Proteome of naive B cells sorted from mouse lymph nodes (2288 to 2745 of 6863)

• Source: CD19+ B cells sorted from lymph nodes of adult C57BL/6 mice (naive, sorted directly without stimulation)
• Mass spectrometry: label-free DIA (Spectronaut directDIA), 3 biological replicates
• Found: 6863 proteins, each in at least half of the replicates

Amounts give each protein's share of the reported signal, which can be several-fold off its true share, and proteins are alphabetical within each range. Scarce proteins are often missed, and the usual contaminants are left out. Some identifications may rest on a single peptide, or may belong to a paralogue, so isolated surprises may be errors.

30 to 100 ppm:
Symbol	Protein id	Name
Aacs	Q9D2R0	Acetoacetyl-CoA synthetase
Aak1	Q3UHJ0	AP2-associated protein kinase 1
Abhd12	Q99LR1	Lysophosphatidylserine lipase ABHD12
Acbd3	Q8BMP6	Golgi resident protein GCP60
Acp6	Q8BP40	Lysophosphatidic acid phosphatase type 6
Actr10	Q9QZB7	Actin-related protein 10
Acy1	Q99JW2	Aminoacylase-1
Adgre5	Q9Z0M6	Adhesion G protein-coupled receptor E5
Agfg1	Q8K2K6	Arf-GAP domain and FG repeat-containing protein 1
Anxa2	P07356	Annexin A2
Armc8	Q9DBR3	Armadillo repeat-containing protein 8
Asl	Q91YI0	Argininosuccinate lyase
Asrgl1	Q8C0M9	Isoaspartyl peptidase/L-asparaginase
Atg3	Q9CPX6	Ubiquitin-like-conjugating enzyme ATG3
Atp6v1c1	Q9Z1G3	V-type proton ATPase subunit C 1
Bag1	Q60739	BAG family molecular chaperone regulator 1
Bcl10	Q9Z0H7	B-cell lymphoma/leukemia 10
Bcl11a	Q9QYE3	BCL11 transcription factor A
Bcl2l13	P59017	Bcl-2-like protein 13
Brcc3	P46737	Lys-63-specific deubiquitinase BRCC36
Bud23	Q9CY21	18S rRNA (guanine-N(7))-methyltransferase
Cars1	Q9ER72	Cysteine--tRNA ligase, cytoplasmic
Casp6	O08738	Caspase-6
Cd72	P21855	B-cell differentiation antigen CD72
Cdk2	P97377	Cyclin-dependent kinase 2
Cep250	Q60952	Centrosome-associated protein CEP250
Chuk	Q60680	Inhibitor of nuclear factor kappa-B kinase subunit alpha
Cmah	Q61419	Cytidine monophosphate-N-acetylneuraminic acid hydroxylase
Coro2a	Q8C0P5	Coronin-2A
Cr1l	Q64735	Complement component receptor 1-like protein
Csnk2a2	O54833	Casein kinase II subunit alpha'
Dctn4	Q8CBY8	Dynactin subunit 4
Dcun1d1	Q9QZ73	DCN1-like protein 1
Ddx56	Q9D0R4	Probable ATP-dependent RNA helicase DDX56
Denr	Q9CQJ6	Density-regulated protein
Dgkz	Q80UP3	Diacylglycerol kinase zeta
Dhx36	Q8VHK9	ATP-dependent DNA/RNA helicase DHX36
Dnajc11	Q5U458	DnaJ homolog subfamily C member 11
Dpp4	P28843	Dipeptidyl peptidase 4
Dtx3l	Q3UIR3	E3 ubiquitin-protein ligase DTX3L
Edc3	Q8K2D3	Enhancer of mRNA-decapping protein 3
Eloc	P83940	Elongin-C
Elovl1	Q9JLJ5	Very long chain fatty acid elongase 1
Fhod1	Q6P9Q4	FH1/FH2 domain-containing protein 1
Galnt1	O08912	Polypeptide N-acetylgalactosaminyltransferase 1
Gbp2	Q9Z0E6	Guanylate-binding protein 2
Gmppa	Q922H4	Mannose-1-phosphate guanylyltransferase regulatory subunit alpha
Golga3	P55937	Golgin subfamily A member 3
Gtf3c4	Q8BMQ2	General transcription factor 3C polypeptide 4
Hck	P08103	Tyrosine-protein kinase HCK
Hdac2	P70288	Histone deacetylase 2
Hsd17b8	P50171	(3R)-3-hydroxyacyl-CoA dehydrogenase
Htra2	Q9JIY5	Serine protease HTRA2, mitochondrial
Inpp5f	Q8CDA1	Phosphatidylinositide phosphatase SAC2
Ints10	Q8K2A7	Integrator complex subunit 10
Ipo4	Q8VI75	Importin-4
Irak4	Q8R4K2	Interleukin-1 receptor-associated kinase 4
Irf3	P70671	Interferon regulatory factor 3
Isg20	Q9JL16	Interferon-stimulated gene 20 kDa protein
Kat6a	Q8BZ21	Histone acetyltransferase KAT6A
Kdm5a	Q3UXZ9	Lysine-specific demethylase 5A
Kgd4	Q9CQX8	Alpha-ketoglutarate dehydrogenase component 4
Khnyn	Q80U38	Protein KHNYN
Las1l	A2BE28	Ribosomal biogenesis protein LAS1L
Lims1	Q99JW4	LIM and senescent cell antigen-like-containing domain protein 1
Lsm3	P62311	U6 snRNA-associated Sm-like protein LSm3
Mad1l1	Q9WTX8	Mitotic spindle assembly checkpoint protein MAD1
Map4k2	Q61161	Mitogen-activated protein kinase kinase kinase kinase 2
Mboat7	Q8CHK3	Membrane-bound acylglycerophosphatidylinositol O-acyltransferase MBOAT7
Mccc1	Q99MR8	Methylcrotonoyl-CoA carboxylase subunit alpha, mitochondrial
Mettl26	Q9DCS2	Methyltransferase-like 26
Mia2	Q91ZV0	Melanoma inhibitory activity protein 2
Morf4l1	P60762	Mortality factor 4-like protein 1
Mpst	Q99J99	3-mercaptopyruvate sulfurtransferase
Mrps27	Q8BK72	Small ribosomal subunit protein mS27
Mthfs	Q9D110	5-formyltetrahydrofolate cyclo-ligase
Mtr	A6H5Y3	Methionine synthase
Mtx2	O88441	Metaxin-2
Ncbp2	Q9CQ49	Nuclear cap-binding protein subunit 2
Ncbp3	Q8BZR9	Nuclear cap-binding protein subunit 3
Nck1	Q99M51	SH2/SH3 adapter protein Nck1
Ndufa5	Q9CPP6	NADH dehydrogenase [ubiquinone] 1 alpha subcomplex subunit 5
Ndufa7	Q9Z1P6	NADH dehydrogenase [ubiquinone] 1 alpha subcomplex subunit 7
Nedd9	O35177	Enhancer of filamentation 1
Nemf	Q8CCP0	Ribosome quality control complex subunit NEMF
Nfatc1	O88942	Nuclear factor of activated T-cells, cytoplasmic 1
Nif3l1	Q9EQ80	NIF3-like protein 1
Nipsnap1	O55125	Protein NipSnap homolog 1
Nol6	Q8R5K4	Nucleolar protein 6
Nop14	Q8R3N1	Nucleolar protein 14
Nt5c2	Q3V1L4	Cytosolic purine 5'-nucleotidase
Oard1	Q8R5F3	ADP-ribose glycohydrolase OARD1
Osbpl8	B9EJ86	Oxysterol-binding protein-related protein 8
Ostc	Q78XF5	Oligosaccharyltransferase complex subunit OSTC
P01631	P01631	Ig kappa chain V-II region 26-10
Pacsin1	Q61644	Protein kinase C and casein kinase substrate in neurons protein 1
Pcid2	Q8BFV2	PCI domain-containing protein 2
Pde2a	Q922S4	cGMP-dependent 3',5'-cyclic phosphodiesterase
Pdk3	Q922H2	[Pyruvate dehydrogenase (acetyl-transferring)] kinase isozyme 3, mitochondrial
Phf1	Q9Z1B8	PHD finger protein 1
Phf3	B2RQG2	B2PHD finger protein 3
Phf6	Q9D4J7	PHD finger protein 6
Polr1a	O35134	DNA-directed RNA polymerase I subunit RPA1
Pou2f2	Q00196	POU domain, class 2, transcription factor 2
Ppie	Q9QZH3	Peptidyl-prolyl cis-trans isomerase E
Ppig	A2AR02	Peptidyl-prolyl cis-trans isomerase G
Ppp2r1b	Q7TNP2	Serine/threonine-protein phosphatase 2A 65 kDa regulatory subunit A beta isoform
Preb	Q9WUQ2	Guanine nucleotide-exchange factor SEC12
Prr14	Q7TPN9	Proline-rich protein 14
Psmg1	Q9JK23	Proteasome assembly chaperone 1
Ptgr2	Q8VDQ1	Prostaglandin reductase 2
Ptpn23	Q6PB44	Tyrosine-protein phosphatase non-receptor type 23
Ptpn9	O35239	Tyrosine-protein phosphatase non-receptor type 9
Rbm42	Q91V81	RNA-binding protein 42
Rcn2	Q8BP92	Reticulocalbin-2
Ripk3	Q9QZL0	Receptor-interacting serine/threonine-protein kinase 3
Rock2	P70336	Rho-associated protein kinase 2
Saal1	Q9D2C2	Protein SAAL1
Scpep1	Q920A5	Retinoid-inducible serine carboxypeptidase
Sec63	Q8VHE0	Translocation protein SEC63 homolog
Setd1a	E9PYH6	Histone-lysine N-methyltransferase SETD1A
Setx	A2AKX3	Probable helicase senataxin
Sh3bp1	P55194	SH3 domain-binding protein 1
Sh3gl1	Q62419	Endophilin-A2
Smap	Q9R0P4	Small acidic protein
Smpd4	Q6ZPR5	Sphingomyelin phosphodiesterase 4
Spr	Q64105	Sepiapterin reductase
Stat2	Q9WVL2	Signal transducer and activator of transcription 2
Sts	P50427	Steryl-sulfatase
Supv3l1	Q80YD1	ATP-dependent RNA helicase SUPV3L1, mitochondrial
Taf6	Q62311	Transcription initiation factor TFIID subunit 6
Taok3	Q8BYC6	Serine/threonine-protein kinase TAO3
Tasor	Q69ZR9	Protein TASOR
Tbc1d5	Q80XQ2	TBC1 domain family member 5
Terf2	O35144	Telomeric repeat-binding factor 2
Tf	Q921I1	Serotransferrin
Thoc6	Q5U4D9	THO complex subunit 6 homolog
Tial1	P70318	Nucleolysin TIAR
Tmem109	Q3UBX0	Voltage-gated monoatomic cation channel TMEM109
Tnks1bp1	P58871	182 kDa tankyrase-1-binding protein
Tor3a	Q9ER38	Torsin-3A
Tra2a	Q6PFR5	Transformer-2 protein homolog alpha
Trim33	Q99PP7	E3 ubiquitin-protein ligase TRIM33
Trim5	E9PV98	E9Tripartite motif-containing 5
Tsc22d4	Q9EQN3	TSC22 domain family protein 4
Tsfm	Q9CZR8	Elongation factor Ts, mitochondrial
Tuba3a	P05214	Tubulin alpha-3 chain
Ube2o	Q6ZPJ3	(E3-independent) E2 ubiquitin-conjugating enzyme UBE2O
Ubqln2	Q9QZM0	Ubiquilin-2
Ubxn7	Q6P5G6	UBX domain-containing protein 7
Unc45a	Q99KD5	Protein unc-45 homolog A
Uqcrq	Q9CQ69	Cytochrome b-c1 complex subunit 8
Usp19	Q3UJD6	Ubiquitin carboxyl-terminal hydrolase 19
Vat1	Q62465	Synaptic vesicle membrane protein VAT-1 homolog
Vav2	Q60992	Guanine nucleotide exchange factor VAV2
Vwa5a	Q99KC8	von Willebrand factor A domain-containing protein 5A
Wapl	Q65Z40	Wings apart-like protein homolog
Wdr18	Q4VBE8	WD repeat-containing protein 18
Wdr75	Q3U821	WD repeat-containing protein 75
Zmym2	Q9CU65	Zinc finger MYM-type protein 2
Zpr1	Q62384	Zinc finger protein ZPR1

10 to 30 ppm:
Gene	Accession	Name
Aatf	Q9JKX4	Protein AATF
Abcf3	Q8K268	ATP-binding cassette sub-family F member 3
Acot13	Q9CQR4	Acyl-coenzyme A thioesterase 13
Acsl1	P41216	Long-chain-fatty-acid--CoA ligase 1
Acsl4	Q9QUJ7	Long-chain-fatty-acid--CoA ligase 4
Ada	P03958	Adenosine deaminase
Adss1	P28650	Adenylosuccinate synthetase isozyme 1
Aida	Q8C4Q6	Axin interactor, dorsalization-associated protein
Alg5	Q9DB25	Dolichyl-phosphate beta-glucosyltransferase
Ankle2	Q6P1H6	Ankyrin repeat and LEM domain-containing protein 2
Araf	P04627	Serine/threonine-protein kinase A-Raf
Arfgap1	Q9EPJ9	ADP-ribosylation factor GTPase-activating protein 1
Arhgap27	A2AB59	Rho GTPase-activating protein 27
Arid4a	F8VPQ2	AT-rich interactive domain-containing protein 4A
Arpp19	P56212	cAMP-regulated phosphoprotein 19
Atox1	O08997	Copper transport protein ATOX1
Babam1	Q3UI43	BRISC and BRCA1-A complex member 1
Bcl7b	Q921K9	B-cell CLL/lymphoma 7 protein family member B
Becn1	O88597	Beclin-1
Bphl	Q8R164	Serine hydrolase BPHL
Ccdc12	Q8R344	Coiled-coil domain-containing protein 12
Ccdc50	Q810U5	Coiled-coil domain-containing protein 50
Cd2bp2	Q9CWK3	CD2 antigen cytoplasmic tail-binding protein 2
Cd48	P18181	CD48 antigen
Cdc23	Q8BGZ4	Cell division cycle protein 23 homolog
Cdk5rap3	Q99LM2	CDK5 regulatory subunit-associated protein 3
Cdk9	Q99J95	Cyclin-dependent kinase 9
Champ1	Q8K327	Chromosome alignment-maintaining phosphoprotein 1
Chd1	P40201	Chromodomain-helicase-DNA-binding protein 1
Chlsn	Q9CXL3	Cholesin
Clip1	Q922J3	CAP-Gly domain-containing linker protein 1
Clns1a	Q61189	Methylosome subunit pICln
Clp1	Q99LI9	Polyribonucleotide 5'-hydroxyl-kinase Clp1
Cnot9	Q9JKY0	CCR4-NOT transcription complex subunit 9
Coq6	Q8R1S0	Ubiquinone biosynthesis monooxygenase COQ6, mitochondrial
Cox5b	P19536	Cytochrome c oxidase subunit 5B, mitochondrial
Cpm	Q80V42	Carboxypeptidase M
Crtc2	Q3U182	CREB-regulated transcription coactivator 2
Ctps1	P70698	CTP synthase 1
Cwc25	Q9DBF7	Pre-mRNA-splicing factor CWC25 homolog
Cwc27	Q3TKY6	Spliceosome-associated protein CWC27 homolog
Cyba	Q61462	Cytochrome b-245 light chain
Dap3	Q9ER88	Small ribosomal subunit protein mS29
Dcaf1	Q80TR8	DDB1- and CUL4-associated factor 1
Dcaf8	Q8N7N5	DDB1- and CUL4-associated factor 8
Dcp1a	Q91YD3	mRNA-decapping enzyme 1A
Ddx10	Q80Y44	Probable ATP-dependent RNA helicase DDX10
Ddx31	Q6NZQ2	ATP-dependent DNA helicase DDX31
Ddx52	Q8K301	Probable ATP-dependent RNA helicase DDX52
Dennd1b	Q3U1T9	DENN domain-containing protein 1B
Derpc	P0CG14	Decreased expression in renal and prostate cancer protein
Dhcr7	O88455	7-dehydrocholesterol reductase
Dhx37	Q6NZL1	Q6DEAH (Asp-Glu-Ala-His) box polypeptide 37
Dhx58	Q99J87	ATP-dependent RNA helicase DHX58
Dmap1	Q9JI44	DNA methyltransferase 1-associated protein 1
Dmxl1	Q6PNC0	DmX-like protein 1
Dnttip1	Q99LB0	Deoxynucleotidyltransferase terminal-interacting protein 1
Ebf1	Q07802	Transcription factor COE1
Ehd2	Q8BH64	EH domain-containing protein 2
Eif2b1	Q99LC8	Translation initiation factor eIF2B subunit alpha
Eif2b4	Q61749	Translation initiation factor eIF2B subunit delta
Eif2d	Q61211	Eukaryotic translation initiation factor 2D
Eloa	Q8CB77	Elongin-A
Engase	Q8BX80	Cytosolic endo-beta-N-acetylglucosaminidase
Ensa	P60840	Alpha-endosulfine
Epsti1	Q8VDI1	Epithelial-stromal interaction protein 1
Ermp1	Q3UVK0	Endoplasmic reticulum metallopeptidase 1
Ero1a	Q8R180	ERO1-like protein alpha
Ets1	P27577	Protein C-ets-1
Fadd	Q61160	FAS-associated death domain protein
Fam32a	Q9CR80	Protein FAM32A
Fam76b	Q80XP8	Protein FAM76B
Far1	Q922J9	Fatty acyl-CoA reductase 1
Fcgr2	P08101	Low affinity immunoglobulin gamma Fc region receptor II
Fdps	Q920E5	Farnesyl pyrophosphate synthase
Filip1l	Q6P6L0	Filamin A-interacting protein 1-like
Flad1	Q8R123	FAD synthase
Fry	E9Q8I9	Protein furry homolog
Fto	Q8BGW1	Alpha-ketoglutarate-dependent dioxygenase FTO
Gbp5	Q8CFB4	Guanylate-binding protein 5
Gfm1	Q8K0D5	Elongation factor G, mitochondrial
Gfm2	Q8R2Q4	Ribosome-releasing factor 2, mitochondrial
Glrx	Q9QUH0	Glutaredoxin-1
Gmeb1	Q9JL60	Glucocorticoid modulatory element-binding protein 1
Gmeb2	P58929	Glucocorticoid modulatory element-binding protein 2
Gne	Q91WG8	Bifunctional UDP-N-acetylglucosamine 2-epimerase/N-acetylmannosamine kinase
Gns	Q8BFR4	N-acetylglucosamine-6-sulfatase
Gpkow	Q56A08	G-patch domain and KOW motifs-containing protein
Grwd1	Q810D6	Glutamate-rich WD repeat-containing protein 1
Gspt2	Q149F3	Eukaryotic peptide chain release factor GTP-binding subunit ERF3B
Gyg1	Q9R062	Glycogenin-1
H2-T23	P06339	H-2 class I histocompatibility antigen, D-37 alpha chain
Hcfc2	Q9D968	Host cell factor 2
Hdac10	Q6P3E7	Polyamine deacetylase HDAC10
Helb	Q6NVF4	DNA helicase B
Hexa	P29416	Beta-hexosaminidase subunit alpha
Hibadh	Q99L13	3-hydroxyisobutyrate dehydrogenase, mitochondrial
Hmbs	P22907	Porphobilinogen deaminase
Hps1	O08983	BLOC-3 complex member HPS1
Hsdl2	Q2TPA8	Hydroxysteroid dehydrogenase-like protein 2
Icam2	P35330	Intercellular adhesion molecule 2
Idi1	P58044	Isopentenyl-diphosphate Delta-isomerase 1
Ighv1-18	A0A0A6YXN4	A0A0A6Immunoglobulin heavy variable V1-18
Igkv6-17	P01633	Immunoglobulin kappa chain variable 6-17
Ilvbl	Q8BU33	2-hydroxyacyl-CoA lyase 2
Inpp1	P49442	Inositol polyphosphate 1-phosphatase
Ints11	Q9CWS4	Integrator complex subunit 11
Ints2	Q80UK8	Integrator complex subunit 2
Ints5	Q8CHT3	Integrator complex subunit 5
Ipo8	Q7TMY7	Importin-8
Irf2bpl	Q8K3X4	Probable E3 ubiquitin-protein ligase IRF2BPL
Irf4	Q64287	Interferon regulatory factor 4
Isg15	Q64339	Ubiquitin-like protein ISG15
Itch	Q8C863	E3 ubiquitin-protein ligase Itchy
Itga4	Q00651	Integrin alpha-4
Jade2	Q6ZQF7	E3 ubiquitin-protein ligase Jade-2
Jpt1	P97825	Jupiter microtubule associated homolog 1
Kat8	Q9D1P2	Histone acetyltransferase KAT8
Kpna3	O35344	Importin subunit alpha-4
Krr1	Q8BGA5	KRR1 small subunit processome component homolog
Krt19	P19001	Keratin, type I cytoskeletal 19
Lamp2	P17047	Lysosome-associated membrane glycoprotein 2
Lancl1	O89112	Glutathione S-transferase LANCL1
Lancl2	Q9JJK2	LanC-like protein 2
Lemd3	Q9WU40	Inner nuclear membrane protein Man1
Lig3	P97386	DNA ligase 3
Lrch3	Q8BVU0	DISP complex protein LRCH3
Ltn1	Q6A009	E3 ubiquitin-protein ligase listerin
Madd	Q80U28	MAP kinase-activating death domain protein
Magt1	Q9CQY5	Dolichyl-diphosphooligosaccharide--protein glycosyltransferase subunit MAGT1
Map2k4	P47809	Dual specificity mitogen-activated protein kinase kinase 4
Max	P28574	Protein max
Mcat	Q8R3F5	Malonyl-CoA-acyl carrier protein transacylase, mitochondrial
Men1	O88559	Menin
Mettl16	Q9CQG2	RNA N(6)-adenosine-methyltransferase METTL16
Mettl3	Q8C3P7	N(6)-adenosine-methyltransferase catalytic subunit METTL3
Mgat1	P27808	Alpha-1,3-mannosyl-glycoprotein 2-beta-N-acetylglucosaminyltransferase
Mia3	Q8BI84	Transport and Golgi organization protein 1 homolog
Mios	Q8VE19	GATOR2 complex protein MIOS
Mob3a	Q8BSU7	MOB kinase activator 3A
Mocs3	A2BDX3	Adenylyltransferase and sulfurtransferase MOCS3
Mpdu1	Q9R0Q9	Mannose-P-dolichol utilization defect 1 protein
Mre11	Q61216	Double-strand break repair protein MRE11
Mtpap	Q9D0D3	Poly(A) RNA polymerase, mitochondrial
Mtx1	P47802	Metaxin-1
Myl12a	Q6ZWQ9	Q6Myosin, light chain 12A, regulatory, non-sarcomeric
Myo1d	Q5SYD0	Unconventional myosin-Id
Nat2	P50295	Arylamine N-acetyltransferase 2
Ndufa11	Q9D8B4	NADH dehydrogenase [ubiquinone] 1 alpha subcomplex subunit 11
Ndufb7	Q9CR61	NADH dehydrogenase [ubiquinone] 1 beta subcomplex subunit 7
Ndufc2	Q9CQ54	NADH dehydrogenase [ubiquinone] 1 subunit C2
Ndufs6	P52503	NADH dehydrogenase [ubiquinone] iron-sulfur protein 6, mitochondrial
Nfs1	Q9Z1J3	Cysteine desulfurase
Nhlrc2	Q8BZW8	NHL repeat-containing protein 2
Nifk	Q91VE6	MKI67 FHA domain-interacting nucleolar phosphoprotein
Nme3	Q9WV85	Nucleoside diphosphate kinase 3
Nol10	Q5RJG1	Nucleolar protein 10
Nol7	Q9D7Z3	U3 small nucleolar RNA-associated protein NOL7
Nomo1	Q6GQT9	BOS complex subunit NOMO1
Nrm	Q8VC65	Nurim
Nt5c3b	Q3UFY7	7-methylguanosine phosphate-specific 5'-nucleotidase
Nucb2	P81117	Nucleobindin-2
Nudcd1	Q6PIP5	NudC domain-containing protein 1
Nup37	Q9CWU9	Nucleoporin Nup37
Nup62	Q63850	Nuclear pore glycoprotein p62
Nup88	Q8CEC0	Nuclear pore complex protein Nup88
Ogfr	Q99PG2	Opioid growth factor receptor
Osbpl5	Q9ER64	Oxysterol-binding protein-related protein 5
P01644	P01644	Ig kappa chain V-V region HP R16.7
P01654	P01654	Ig kappa chain V-III region PC 2880/PC 1229
Pank4	Q80YV4	4'-phosphopantetheine phosphatase
Pdpr	Q7TSQ8	Pyruvate dehydrogenase phosphatase regulatory subunit, mitochondrial
Pecam1	Q08481	Platelet endothelial cell adhesion molecule
Pfdn1	Q9CWM4	Prefoldin subunit 1
Pfdn6	Q03958	Prefoldin subunit 6
Pgrmc1	O55022	Membrane-associated progesterone receptor component 1
Phf2	Q9WTU0	Lysine-specific demethylase PHF2
Pik3cg	Q9JHG7	Phosphatidylinositol 4,5-bisphosphate 3-kinase catalytic subunit gamma isoform
Pin1	Q9QUR7	Peptidyl-prolyl cis-trans isomerase NIMA-interacting 1
Polb	Q8K409	DNA polymerase beta
Pold3	Q9EQ28	DNA polymerase delta subunit 3
Pop1	Q8K205	Q8Processing of 1, ribonuclease P/MRP family, (S. cerevisiae)
Ppif	Q99KR7	Peptidyl-prolyl cis-trans isomerase F, mitochondrial
Ppp1r10	Q80W00	Serine/threonine-protein phosphatase 1 regulatory subunit 10
Ppp1r2	Q9DCL8	Protein phosphatase inhibitor 2
Ppp4r2	Q0VGB7	Serine/threonine-protein phosphatase 4 regulatory subunit 2
Prdm2	A2A7B5	A2A7PR domain containing 2, with ZNF domain
Prkdc	P97313	DNA-dependent protein kinase catalytic subunit
Prkrip1	Q9CWV6	PRKR-interacting protein 1
Prpf38a	Q4FK66	Pre-mRNA-splicing factor 38A
Prxl2a	Q9CYH2	Peroxiredoxin-like 2A
Psap	Q61207	Prosaposin
Psd4	Q8BLR5	PH and SEC7 domain-containing protein 4
Ptcd3	Q14C51	Small ribosomal subunit protein mS39
Ptk2	P34152	Focal adhesion kinase 1
Ptprj	Q64455	Receptor-type tyrosine-protein phosphatase eta
Ptrh2	Q8R2Y8	Peptidyl-tRNA hydrolase 2, mitochondrial
Pum1	Q80U78	Pumilio homolog 1
Pum2	Q80U58	Pumilio homolog 2
Pus7	Q91VU7	Pseudouridylate synthase 7 homolog
Pwp1	Q99LL5	Periodic tryptophan protein 1 homolog
Pwp2	Q8BU03	Periodic tryptophan protein 2 homolog
Pygl	Q9ET01	Glycogen phosphorylase, liver form
Q3TQI7	Q3TQI7	Splicing factor C9orf78 homolog
Q6PIU9	Q6PIU9	Uncharacterized protein FLJ45252 homolog
Rabgap1	A2AWA9	Rab GTPase-activating protein 1
Rad23a	P54726	UV excision repair protein RAD23 homolog A
Rapgef6	B2RUJ6	B2Rap guanine nucleotide exchange factor (GEF) 6
Rbm4	Q8C7Q4	RNA-binding protein 4
Rbx1	P62878	E3 ubiquitin-protein ligase RBX1
Rcl1	Q9JJT0	RNA 3'-terminal phosphate cyclase-like protein
Rdh11	Q9QYF1	Retinol dehydrogenase 11
Rdh14	Q9ERI6	Retinol dehydrogenase 14
Rnf2	Q9CQJ4	E3 ubiquitin-protein ligase RING2
Rnf31	Q924T7	E3 ubiquitin-protein ligase RNF31
Rngtt	O55236	mRNA-capping enzyme
Rps6ka4	Q9Z2B9	Ribosomal protein S6 kinase alpha-4
Rragb	Q6NTA4	Ras-related GTP-binding protein B
Rrs1	Q9CYH6	Ribosome biogenesis regulatory protein homolog
Rtn3	Q9ES97	Reticulon-3
Rtn4	Q99P72	Reticulon-4
Scamp2	Q9ERN0	Secretory carrier-associated membrane protein 2
Scrib	Q80U72	Protein scribble homolog
Sdf2l1	Q9ESP1	Stromal cell-derived factor 2-like protein 1
Sdhc	Q9CZB0	Succinate dehydrogenase cytochrome b560 subunit, mitochondrial
Sec61g	P60060	Protein transport protein Sec61 subunit gamma
Sec62	Q8BU14	Translocation protein SEC62
Selenof	Q9ERR7	Selenoprotein F
Sgta	Q8BJU0	Small glutamine-rich tetratricopeptide repeat-containing protein alpha
Siglec10	Q80ZE3	Sialic acid-binding Ig-like lectin 10
Skic2	Q6NZR5	Superkiller complex protein 2
Skic3	F8VPK0	Superkiller complex protein 3
Smarcd1	Q61466	SWI/SNF-related matrix-associated actin-dependent regulator of chromatin subfamily D member 1
Snap23	O09044	Synaptosomal-associated protein 23
Snx17	Q8BVL3	Sorting nexin-17
Snx30	Q8CE50	Sorting nexin-30
Sp1	O89090	Transcription factor Sp1
Spin1	Q61142	Spindlin-1
Spryd4	Q91WK1	SPRY domain-containing protein 4
Stat4	P42228	Signal transducer and activator of transcription 4
Strn4	P58404	Striatin-4
Sugp1	Q8CH02	SURP and G-patch domain-containing protein 1
Suz12	Q80U70	Polycomb protein Suz12
Synrg	Q5SV85	Synergin gamma
Taf4	E9QAP7	E9TATA-box binding protein associated factor 4
Tbc1d17	Q8BYH7	TBC1 domain family member 17
Tbl1xr1	Q8BHJ5	F-box-like/WD repeat-containing protein TBL1XR1
Tcirg1	Q91W06	Q91V-type proton ATPase subunit a
Terf2ip	Q91VL8	Telomeric repeat-binding factor 2-interacting protein 1
Tktl2	Q9D4D4	Transketolase-like protein 2
Tle3	Q08122	Transducin-like enhancer protein 3
Tln2	Q71LX4	Talin-2
Tmed5	Q9CXE7	Transmembrane emp24 domain-containing protein 5
Tnfaip3	Q60769	Tumor necrosis factor alpha-induced protein 3
Tprkb	Q8QZZ7	EKC/KEOPS complex subunit Tprkb
Trappc12	Q8K2L8	Trafficking protein particle complex subunit 12
Trappc5	Q9CQA1	Trafficking protein particle complex subunit 5
Trex1	Q91XB0	Three-prime repair exonuclease 1
Trmt1l	A2RSY6	tRNA (guanine(27)-N(2))-dimethyltransferase
Tsg101	Q61187	Tumor susceptibility gene 101 protein
Ttc7a	Q8BGB2	Tetratricopeptide repeat protein 7A
Ttll12	Q3UDE2	Tubulin--tyrosine ligase-like protein 12
Tut7	Q5BLK4	Terminal uridylyltransferase 7
Txnrd2	Q9JLT4	Thioredoxin reductase 2, mitochondrial
Ube2v2	Q9D2M8	Ubiquitin-conjugating enzyme E2 variant 2
Ube4b	Q9ES00	Ubiquitin conjugation factor E4 B
Ubl5	Q9EPV8	Ubiquitin-like protein 5
Ubr1	O70481	E3 ubiquitin-protein ligase UBR1
Uck1	P52623	Uridine-cytidine kinase 1
Ufd1	P70362	Ubiquitin recognition factor in ER-associated degradation protein 1
Uhrf2	Q7TMI3	E3 ubiquitin-protein ligase UHRF2
Urb2	E9Q7L1	E9Q7URB2 ribosome biogenesis 2 homolog (S. cerevisiae)
Usp3	Q91W36	Ubiquitin carboxyl-terminal hydrolase 3
Utp23	Q9CX11	rRNA-processing protein UTP23 homolog
Utp4	Q8R2N2	U3 small nucleolar RNA-associated protein 4 homolog
Vipas39	Q8BGQ1	Spermatogenesis-defective protein 39 homolog
Vps13c	Q8BX70	Intermembrane lipid transfer protein VPS13C
Vps4a	Q8VEJ9	Vacuolar protein sorting-associated protein 4A
Vps51	Q3UVL4	Vacuolar protein sorting-associated protein 51 homolog
Vta1	Q9CR26	Vacuolar protein sorting-associated protein VTA1 homolog
Vwa8	Q8CC88	von Willebrand factor A domain-containing protein 8
Wbp2	P97765	WW domain-binding protein 2
Wdr70	Q3TWF6	WD repeat-containing protein 70
Wtap	Q9ER69	Pre-mRNA-splicing regulator WTAP
Xpc	P51612	DNA repair protein complementing XP-C cells homolog
Xpo4	Q9ESJ0	Exportin-4
Xpot	Q9CRT8	Exportin-T
Xrcc1	Q60596	DNA repair protein XRCC1
Xrn1	P97789	5'-3' exoribonuclease 1
Ylpm1	Q9R0I7	YLP motif-containing protein 1
Yme1l1	O88967	ATP-dependent zinc metalloprotease YME1L1
Ythdc1	E9Q5K9	YTH domain-containing protein 1
Ythdf3	Q8BYK6	YTH domain-containing family protein 3
Zbp1	Q9QY24	Z-DNA-binding protein 1
Znf592	Q8BHZ4	Zinc finger protein 592
Znf622	Q91VY9	Cytoplasmic 60S subunit biogenesis factor ZNF622
Zranb2	Q9R020	Zinc finger Ran-binding domain-containing protein 2